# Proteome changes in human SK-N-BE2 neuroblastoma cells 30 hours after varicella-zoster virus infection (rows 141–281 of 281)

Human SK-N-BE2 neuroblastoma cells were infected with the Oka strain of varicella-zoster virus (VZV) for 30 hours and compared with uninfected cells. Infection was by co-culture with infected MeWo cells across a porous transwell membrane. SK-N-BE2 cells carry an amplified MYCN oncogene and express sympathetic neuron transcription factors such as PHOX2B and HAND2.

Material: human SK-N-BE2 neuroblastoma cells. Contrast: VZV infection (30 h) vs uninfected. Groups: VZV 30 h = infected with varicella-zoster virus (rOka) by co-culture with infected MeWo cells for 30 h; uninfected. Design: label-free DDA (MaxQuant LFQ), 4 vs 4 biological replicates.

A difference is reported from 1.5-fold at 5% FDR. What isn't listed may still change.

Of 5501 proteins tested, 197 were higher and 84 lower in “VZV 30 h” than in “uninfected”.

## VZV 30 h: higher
S-phase kinase-associated protein 2 (SKP2): 2.1-fold, 3/3 agree; Dual specificity protein kinase CLK1 (CLK1): 2.1-fold, 4/4 agree; Guanine nucleotide-binding protein-like 3-like protein (GNL3L): 2.1-fold, 4/4 agree; Importin subunit alpha-1 (KPNA2): 2.1-fold, 4/4 agree; Protein FAM83D (FAM83D): 2.1-fold, 4/4 agree; DnaJ homolog subfamily C member 1 (DNAJC1): 2.1-fold, 4/4 agree; La-related protein 4 (LARP4): 2-fold, 4/4 agree; Thymidylate synthase (TYMS): 2-fold, 4/4 agree; Cyclin-dependent kinases regulatory subunit 2 (CKS2): 2-fold, 4/4 agree; Sorting nexin-17 (SNX17): 2-fold, 4/4 agree; F-box only protein 28 (FBXO28): 2-fold, 4/4 agree; G2/mitotic-specific cyclin-B1 (CCNB1): 2-fold, 4/4 agree; Protein NPAT (NPAT): 2-fold, 4/4 agree; Cell division cycle 7-related protein kinase (CDC7): 2-fold, 4/4 agree; RNA/RNP complex-1-interacting phosphatase (DUSP11): 2-fold, 4/4 agree; Methionine aminopeptidase 2 (METAP2): 2-fold, 4/4 agree; Threonylcarbamoyl-AMP synthase (YRDC): 1.9-fold, 4/4 agree; All-trans-retinol 13,14-reductase (RETSAT): 1.9-fold, 3/3 agree; Leucine-rich repeat protein 1 (LRR1): 1.9-fold, 4/4 agree; WD repeat-containing protein 76 (WDR76): 1.9-fold, 4/4 agree; Anillin (ANLN): 1.9-fold, 4/4 agree; Sororin (CDCA5): 1.9-fold, 4/4 agree; Protein Spindly (SPDL1): 1.9-fold, 4/4 agree; Thymidine kinase, cytosolic (TK1): 1.9-fold, 4/4 agree; Large ribosomal subunit protein bL33m (MRPL33): 1.9-fold, 4/4 agree; AN1-type zinc finger protein 5 (ZFAND5): 1.9-fold, 4/4 agree; E3 ubiquitin-protein ligase RNF185 (RNF185): 1.9-fold, 4/4 agree; Inner centromere protein (INCENP): 1.9-fold, 4/4 agree; G2/mitotic-specific cyclin-B2 (CCNB2): 1.9-fold, 4/4 agree.
N-acetyltransferase ESCO2 (ESCO2): 1.9-fold, 4/4 agree; Kinesin-like protein KIFC1 (KIFC1): 1.8-fold, 4/4 agree; Protein MCM10 homolog (MCM10): 1.8-fold, 4/4 agree; Putative lipid scramblase CLPTM1 (CLPTM1): 1.8-fold, 4/4 agree; Ubiquitin-conjugating enzyme E2 T (UBE2T): 1.8-fold, 4/4 agree; c-Myc-binding protein (MYCBP): 1.8-fold, 4/4 agree; Kinesin-like protein KIF20B (KIF20B): 1.8-fold, 4/4 agree; Max-like protein X (MLX): 1.8-fold, 4/4 agree; N-myc proto-oncogene protein (MYCN): 1.8-fold, 4/4 agree; E3 ubiquitin-protein ligase UHRF1 (UHRF1): 1.8-fold, 4/4 agree; Fatty acyl-CoA reductase 1 (FAR1): 1.8-fold, 4/4 agree; Protein SPT2 homolog (SPTY2D1): 1.7-fold, 3/3 agree; Syndecan-2 (SDC2): 1.7-fold, 4/4 agree; NAD-dependent protein deacetylase sirtuin-1 (SIRT1): 1.7-fold, 4/4 agree; Kinesin-like protein KIF11 (KIF11): 1.7-fold, 4/4 agree; Exonuclease 1 (EXO1): 1.7-fold, 4/4 agree; Choline kinase alpha (CHKA): 1.7-fold, 4/4 agree; Aurora kinase B (AURKB): 1.7-fold, 4/4 agree; Pericentriolar material 1 protein (PCM1): 1.7-fold, 4/4 agree; Hyaluronan mediated motility receptor (HMMR): 1.7-fold, 4/4 agree; Protein LLP homolog (LLPH): 1.7-fold, 4/4 agree; Ubiquitin-conjugating enzyme E2 C (UBE2C): 1.7-fold, 4/4 agree; Histone RNA hairpin-binding protein (SLBP): 1.7-fold, 4/4 agree; Protein PRRC2B (PRRC2B): 1.7-fold, 4/4 agree; ATPase family AAA domain-containing protein 2 (ATAD2): 1.7-fold, 4/4 agree; Abnormal spindle-like microcephaly-associated protein (ASPM): 1.7-fold, 4/4 agree; Neutral amino acid transporter B(0) (SLC1A5): 1.7-fold, 4/4 agree; Phosphatidylinositol 4-kinase alpha (PI4KA): 1.6-fold, 4/4 agree; Endoplasmic reticulum-Golgi intermediate compartment protein 2 (ERGIC2): 1.6-fold, 3/3 agree.
Metal cation symporter ZIP14 (SLC39A14): 1.6-fold, 4/4 agree; Rho GTPase-activating protein 11A (ARHGAP11A): 1.6-fold, 4/4 agree; Centromere protein F (CENPF): 1.6-fold, 4/4 agree; Box C/D snoRNA protein 1 (ZNHIT6): 1.6-fold, 4/4 agree; Protein PIMREG (PIMREG): 1.6-fold, 4/4 agree; Borealin (CDCA8): 1.6-fold, 4/4 agree; Transmembrane protein 106B (TMEM106B): 1.6-fold, 4/4 agree; Targeting protein for Xklp2 (TPX2): 1.6-fold, 4/4 agree; Choline/ethanolamine transporter FLVCR1 (FLVCR1): 1.6-fold, 3/3 agree; Protein regulator of cytokinesis 1 (PRC1): 1.6-fold, 4/4 agree; RecQ-like DNA helicase BLM (BLM): 1.6-fold, 4/4 agree; Teneurin-3 (TENM3): 1.6-fold, 4/4 agree; Vacuolar protein sorting-associated protein 72 homolog (VPS72): 1.6-fold, 4/4 agree; Serine/threonine-protein kinase PLK1 (PLK1): 1.6-fold, 4/4 agree; Serine/threonine-protein kinase Chk1 (CHEK1): 1.6-fold, 4/4 agree; Squalene synthase (FDFT1): 1.6-fold, 4/4 agree; DnaJ homolog subfamily B member 12 (DNAJB12): 1.6-fold, 4/4 agree; NEDD4 family-interacting protein 1 (NDFIP1): 1.6-fold, 4/4 agree; Acyl-CoA 6-desaturase (FADS2): 1.6-fold, 4/4 agree; Dimethyladenosine transferase 2, mitochondrial (TFB2M): 1.6-fold, 4/4 agree; Ribonuclease H1 (RNASEH1): 1.6-fold, 4/4 agree; Mitotic checkpoint serine/threonine-protein kinase BUB1 beta (BUB1B): 1.6-fold, 4/4 agree; Cyclin-A2 (CCNA2): 1.6-fold, 3/3 agree; TRPM8 channel-associated factor 1 (TCAF1): 1.6-fold, 4/4 agree; G patch domain-containing protein 11 (GPATCH11): 1.6-fold, 4/4 agree; Fibulin-1 (FBLN1): 1.6-fold, 4/4 agree; SLAIN motif-containing protein 2 (SLAIN2): 1.6-fold, 4/4 agree; Tudor domain-containing protein 1 (TDRD1): 1.6-fold, 4/4 agree; RNA-binding protein MEX3B (MEX3B): 1.6-fold, 3/3 agree.
Calcium-binding and coiled-coil domain-containing protein 2 (CALCOCO2): 1.6-fold, 4/4 agree; Mortality factor 4-like protein 1 (MORF4L1): 1.6-fold, 4/4 agree; Protein FAM3C (FAM3C): 1.6-fold, 4/4 agree; Cyclin-dependent kinase 4 (CDK4): 1.6-fold, 4/4 agree; ATP-binding cassette sub-family D member 3 (ABCD3): 1.6-fold, 4/4 agree; 18S rRNA aminocarboxypropyltransferase (TSR3): 1.6-fold, 4/4 agree; Ras-related GTP-binding protein A (RRAGA/RRAGB): 1.6-fold, 4/4 agree; Protein O-glucosyltransferase 2 (POGLUT2): 1.6-fold, 4/4 agree; Cdc42 effector protein 3 (CDC42EP3): 1.5-fold, 4/4 agree; mRNA decay activator protein ZFP36L2 (ZFP36L2): 1.5-fold, 4/4 agree; Nuclear envelope pore membrane protein POM 121C (POM121C): 1.5-fold, 4/4 agree; Synaptotagmin-11 (SYT11): 1.5-fold, 4/4 agree; Transmembrane 9 superfamily member 4 (TM9SF4): 1.5-fold, 4/4 agree; Arylsulfatase B (ARSB): 1.5-fold, 4/4 agree; S-adenosylmethionine synthase isoform type-2 (MAT2A): 1.5-fold, 4/4 agree; Eukaryotic translation initiation factor 1 (EIF1/EIF1B): 1.5-fold, 4/4 agree; ER degradation-enhancing alpha-mannosidase-like protein 3 (EDEM3): 1.5-fold, 4/4 agree; Insulin-like growth factor-binding protein 2 (IGFBP2): 1.5-fold, 4/4 agree; Mitochondrial ribosome-associated GTPase 1 (MTG1): 1.5-fold, 4/4 agree; Solute carrier family 35 member F6 (SLC35F6): 1.5-fold, 4/4 agree; Peroxisomal acyl-coenzyme A oxidase 1 (ACOX1): 1.5-fold, 4/4 agree; Mitochondrial import inner membrane translocase subunit Tim13 (TIMM13): 1.5-fold, 4/4 agree; Translation initiation factor eIF2 assembly protein (CDC123): 1.5-fold, 4/4 agree; ADP-ribosylation factor-like protein 6-interacting protein 4 (ARL6IP4): 1.5-fold, 4/4 agree; Proline-rich protein 3 (PRR3): 1.5-fold, 4/4 agree; Protein Jade-1 (JADE1): 1.5-fold, 3/3 agree; Nucleolar and spindle-associated protein 1 (NUSAP1): 1.5-fold, 4/4 agree; Caspase-2 (CASP2): 1.5-fold, 4/4 agree.

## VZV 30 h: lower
Succinate dehydrogenase cytochrome b560 subunit, mitochondrial (SDHC): 1.6-fold, 4/4 agree; Trafficking protein particle complex subunit 6B (TRAPPC6B): 1.6-fold, 3/3 agree; N-acetylglucosamine-6-phosphate deacetylase (AMDHD2): 1.6-fold, 4/4 agree; Synaptic vesicle membrane protein VAT-1 homolog-like (VAT1L): 1.6-fold, 4/4 agree; Zinc finger protein 536 (ZNF536): 1.6-fold, 4/4 agree; Aldehyde dehydrogenase family 3 member A2 (ALDH3A2): 1.6-fold, 4/4 agree; Bifunctional epoxide hydrolase 2 (EPHX2): 1.6-fold, 4/4 agree; Prostaglandin reductase 2 (PTGR2): 1.6-fold, 4/4 agree; Immunoglobulin superfamily member 3 (IGSF3): 1.5-fold, 4/4 agree; Polypeptide N-acetylgalactosaminyltransferase 14 (GALNT14): 1.5-fold, 3/3 agree; Prostaglandin reductase 1 (PTGR1): 1.5-fold, 4/4 agree; Phosphorylase b kinase regulatory subunit beta (PHKB): 1.5-fold, 4/4 agree; Lysosomal protective protein (CTSA): 1.5-fold, 4/4 agree; Acetyl-coenzyme A synthetase 2-like, mitochondrial (ACSS1): 1.5-fold, 4/4 agree; AP-3 complex subunit mu-2 (AP3M2): 1.5-fold, 3/3 agree; Peptidyl-prolyl cis-trans isomerase FKBP11 (FKBP11): 1.5-fold, 2/2 agree; Sorting nexin-7 (SNX7): 1.5-fold, 4/4 agree; Actin, alpha cardiac muscle 1 (ACTC1/ACTA1/ACTA2/…): 1.5-fold, 4/4 agree; Lysine-specific histone demethylase 2 (KDM1B): 1.5-fold, 4/4 agree.
Transmembrane protein 11, mitochondrial (TMEM11): 1.5-fold, 4/4 agree; SNARE-associated protein Snapin (SNAPIN): 1.5-fold, 4/4 agree; Putative nucleotidyltransferase MAB21L1 (MAB21L1): 1.5-fold, 4/4 agree; Ras-related protein Rab-3D (RAB3D): 1.5-fold, 4/4 agree; 1-phosphatidylinositol 4,5-bisphosphate phosphodiesterase beta-1 (PLCB1): 1.5-fold, 4/4 agree; Deaminated glutathione amidase (NIT1): 1.5-fold, 4/4 agree; Palmitoyl-protein thioesterase 1 (PPT1): 1.5-fold, 4/4 agree.